# Succinate dehydrogenase assembly factor 3, mitochondrial (SDH7) in Saccharomyces cerevisiae

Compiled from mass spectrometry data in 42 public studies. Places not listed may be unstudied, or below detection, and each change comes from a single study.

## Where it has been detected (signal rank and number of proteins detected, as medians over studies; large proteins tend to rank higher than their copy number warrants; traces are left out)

colonies  no. 1100 of 2500 (1 study)
cultured cells  no. 1600 of 3600 (32 studies, middle half 1200 to 2100)

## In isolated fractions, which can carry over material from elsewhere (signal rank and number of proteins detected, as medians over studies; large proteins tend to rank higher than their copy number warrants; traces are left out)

cultured cells, mitochondria  no. 460 of 2800 (5 studies, 200 to 890)
cultured cells, 3,000 g pellet  no. 1100 of 3900 (1 study)

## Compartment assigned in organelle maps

mitochondrion  yeast cells

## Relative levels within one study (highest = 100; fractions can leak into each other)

fractions of cultured cells: 3,000 g pellet 100, 1,000 g pellet 72, 24,000 g pellet 29, 6,000 g pellet 24

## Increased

rpn4 deletion vs wild type, both untreated, in wild-type Saccharomyces cerevisiae cells grown in SCD medium: 1.7x (n=4)
desiccated and rehydrated soluble fraction vs total lysate, in clarified lysate of Saccharomyces cerevisiae BY4742 cells from log-phase culture: 2x (n=3)
oleate vs glucose as carbon source, in whole cells of Saccharomyces cerevisiae strain BY4741: 1.7x (n=4)
prior heat shock vs no heat shock, 1 h glucose starvation, in haploid Saccharomyces cerevisiae cells grown in SCD medium: 1.6x (n=4)

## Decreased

nitrogen limitation (C/N 50) vs carbon limitation, in Saccharomyces cerevisiae chemostat cultures at dilution rate 0.2 per hour: 1.4x (n=2)
nitrogen limitation (C/N 115) vs carbon limitation, in Saccharomyces cerevisiae chemostat cultures at dilution rate 0.2 per hour: 1.8x (n=2)
2 h recovery vs YPE growth, wild type, in Saccharomyces cerevisiae cells: 1.7x (n=3)
10 h vs 0 h in sporulation medium, in diploid SK1 budding yeast cells: 1.6x (n=3)

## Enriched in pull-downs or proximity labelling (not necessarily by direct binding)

Hsp78-GFP pull-down vs control pull-down, both in rho0 cells, in anti-GFP pull-downs from Saccharomyces cerevisiae rho0 cells lacking mitochondrial DNA grown in galactose medium: quantified only in rho0 Hsp78-GFP (n=4)
DestniID-Odc1 proximity labeling vs empty-vector control, in streptavidin pull-downs of desthiobiotin-labeled proteins from Saccharomyces cerevisiae cells: 2.4x (n=3)